## Canis lupus GNAS – Guanine nucleotide-binding protein G(s) subunit alpha

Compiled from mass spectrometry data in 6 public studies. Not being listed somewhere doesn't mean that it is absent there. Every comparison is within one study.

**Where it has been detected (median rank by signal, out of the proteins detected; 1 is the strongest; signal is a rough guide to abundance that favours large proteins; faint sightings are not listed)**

SI-6 cells (Canis lupus familiaris with Influenza A virus)  no. 640 of 1300 (1 study)
endothelial colony-forming cells  no. 1500 of 7200 (1 study)
MDCK cells (Canis lupus familiaris with Influenza A virus)  no. 710 of 1300 (1 study)

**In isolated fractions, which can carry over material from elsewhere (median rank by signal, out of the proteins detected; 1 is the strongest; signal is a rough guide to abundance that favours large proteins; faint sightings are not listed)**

dog uterine stromal cells, extracellular vesicles  no. 220 of 2200 (1 study)
MDCK cells, extracellular vesicles  no. 160 of 570 (1 study)
cerebrospinal fluid, extracellular vesicles  no. 330 of 1300 (1 study)

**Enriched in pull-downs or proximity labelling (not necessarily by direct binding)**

Pals1-APEX2-EGFP with H2O2 (0 min) vs no-peroxide control [streptavidin pull-downs of APEX2 proximity-labelled proteins from MDCK-II cells]: 6.7× (n=3)
Pals1-APEX2-EGFP (0 min) vs NES-APEX2 control [streptavidin pull-downs of APEX2 proximity-labelled proteins from MDCK-II cells]: 3.1× (n=4)

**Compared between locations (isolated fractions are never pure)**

SEC fraction 3 (EV-enriched) vs intact CSF [pooled cerebrospinal fluid from dogs]: quantified only in SEC fraction 3 (n=3)
SEC fraction 3 vs SEC fraction 4 [pooled cerebrospinal fluid from dogs]: 6.8× higher (n=3)
SEC fraction 3 vs SEC fraction 5 [pooled cerebrospinal fluid from dogs]: quantified only in SEC fraction 3 (n=3)